Small integral membrane protein 12 (Smim12) in Mus musculus [Q78RX3]

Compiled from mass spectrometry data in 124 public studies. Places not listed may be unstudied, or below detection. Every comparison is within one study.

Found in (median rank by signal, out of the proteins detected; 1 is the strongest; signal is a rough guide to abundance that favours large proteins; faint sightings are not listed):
  skeletal muscle fibers [#900 of 1800 (1 study)]
  neural progenitor cells [#1800 of 6300 (1 study)]
  cerebellum [#2300 of 6800 (2 studies, 1500 to 3100)]
  quadriceps muscle [#1800 of 4000 (1 study)]
  heart [#2000 of 4800 (14 studies, middle half 1800 to 2600)]
  cardiomyocytes [#2300 of 5800 (2 studies, 1300 to 3300)]
  intestinal epithelial cells [#2600 of 7300 (1 study)]
  muscle-tendon junction [#1800 of 3400 (1 study)]
  glomerulus [#2100 of 4000 (1 study)]
  striatum [#2900 of 7700 (2 studies, 1900 to 3900)]
  left ventricle [#2400 of 4900 (4 studies, 2300 to 2900)]
  BV-2 cells [#3100 of 8100 (1 study)]
  skeletal muscle [#2200 of 3900 (4 studies, 1700 to 4400)]
  kidney tubules [#2800 of 6100 (2 studies, 2600 to 3000)]
  hippocampal neurons [#3300 of 8000 (1 study)]
  peritoneal macrophages [#3100 of 6800 (1 study)]
  right ventricle [#2800 of 4900 (3 studies, 2300 to 3000)]
  colon epithelial cells [#3100 of 5800 (2 studies, 2300 to 3900)]
  brown adipose tissue [#3200 of 6100 (3 studies, 2600 to 3600)]
  colon epithelium (Mus musculus with Citrobacter rodentium) [#3300 of 6300 (1 study)]
  hematopoietic progenitor cells [#3400 of 6600 (1 study)]
  kidney [#3300 of 6300 (8 studies, middle half 3100 to 4100)]
  hepatocytes [#3600 of 7100 (2 studies, 2700 to 4400)]
  heart left ventricle [#2900 of 4600 (2 studies, 2800 to 3000)]
  left atrium [#3200 of 5300 (2 studies, 3100 to 3300)]
  hippocampus [#3600 of 6500 (5 studies, 2700 to 4200)]
  right atrium [#3300 of 5500 (1 study)]
  embryonic stem cells [#3700 of 7000 (6 studies, 1500 to 5400)]
  soleus muscle [#3100 of 4800 (3 studies, 2400 to 3400)]
  diaphragm [#3600 of 6100 (1 study)]
  liver [#3900 of 6700 (22 studies, middle half 2900 to 4300)]
  cortex [#3900 of 6700 (1 study)]
  brain [#4000 of 6900 (12 studies, middle half 3700 to 4200)]
  testis [#4400 of 8400 (1 study)]
  embryonic fibroblasts [#4600 of 8900 (2 studies, 4100 to 5100)]
  somites [#4200 of 7500 (1 study)]
  Neuro-2a cells [#4200 of 7200 (2 studies, 3900 to 4500)]
  fibroblasts [#4500 of 7900 (1 study)]
  posterior presomitic mesoderm [#4300 of 7400 (1 study)]
  Th2 cells [#4300 of 7100 (1 study)]
  microglia [#4600 of 8000 (2 studies, 4200 to 4900)]
  astrocytes [#4200 of 6800 (2 studies)]
  bEnd.3 cells [#3900 of 5600 (1 study)]
  prefrontal cortex [#4200 of 6400 (1 study)]
  pancreatic cancer cells [#4400 of 7100 (1 study)]
  anterior presomitic mesoderm [#4600 of 7500 (1 study)]
  N9 microglia [#4300 of 6300 (1 study)]
  CD4+ T cells [#4700 of 7400 (2 studies, 4000 to 5300)]
  IMG microglial cells [#4700 of 7300 (1 study)]
  bone marrow inflammatory monocytes [#4600 of 6700 (1 study)]
  cerebral cortex [#4800 of 7100 (4 studies, 3100 to 5400)]
  colon [#5400 of 8800 (1 study)]
  thalamus [#5500 of 8800 (1 study)]
  glomeruli [#6400 of 9700 (1 study)]

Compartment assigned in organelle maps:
  mitochondrion (UniProt gives membrane) [liver]

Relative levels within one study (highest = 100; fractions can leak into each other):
  BV-2 cells 100, microglia 20, cultured microglia 14
  dorsal spinal cord 100, dorsal root ganglion 18

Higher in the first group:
  CD19+ B cells sorted from lymph nodes of adult C57BL/6 mice; LPS and IL-4 (24 h) vs naive: 3.5x (n=3)
  brain of C57BL/6J mice; 4 weeks vs 1 week of age: 2.5x (n=9)
  mitochondria isolated from immortalized mouse brown adipocytes differentiated in culture; Mtch2 siRNA knockdown vs control siRNA: 1.5x (n=4)
  activated OT-1 CD8 T cells expanded in culture from mouse lymph nodes, fixed and sorted by cell cycle phase; G2 and M phase vs late G1 phase: 1.9x (n=3)
  mouse embryonic fibroblasts and early iPSC colonies during reprogramming with Yamanaka factors; CYLD-deficient vs wild-type, day 3 of reprogramming: 1.9x (n=3)
  mouse embryonic fibroblasts and early iPSC colonies during reprogramming with Yamanaka factors; CYLD-deficient vs wild-type, day 4 of reprogramming: quantified only in KO day 4 (n=3)
  kidney of C57BL/6J mice; 4 weeks vs 1 week of age: 1.9x (n=10)
  ultrapure mitochondria isolated from liver of adult male C57BL/6N mice on a chow diet; IMT vs vehicle, both on a chow diet: 1.5x (n=3)
  ultrapure mitochondria isolated from liver of adult male C57BL/6N mice on a high-fat diet; IMT vs vehicle, both on a high-fat diet: 1.8x (n=3)
  livers of adult female mice after 24 h fasting; hepatocyte Tsc1 knockout with RagA GTP vs wild type: 1.5x (n=4)
  subcutaneous white adipose tissue of male C57BL/6J mice; cold (5 °C) vs thermoneutral (30 °C), 3 weeks: 3.1x (n=5)

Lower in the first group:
  heart tissue of mice; heterozygous Chchd10 mutant knock-in vs wild type: 1.5x (n=4)

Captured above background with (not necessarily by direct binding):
  anti-DBT immunoprecipitates from heart lysates of mice; DBT antibody IP vs IgG IP, wild-type mice: quantified only in DBT IP WT (n=3)

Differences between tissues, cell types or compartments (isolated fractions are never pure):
  Mus musculus; dorsal spinal cord vs dorsal root ganglia: 5.5x higher (n=6)
  soleus muscle of mice, dissected into parts; tendon vs central muscle: 4.6x lower (n=4)
  soleus muscle of mice, dissected into parts; tendon vs muscle-tendon junction: 3.7x lower (n=4)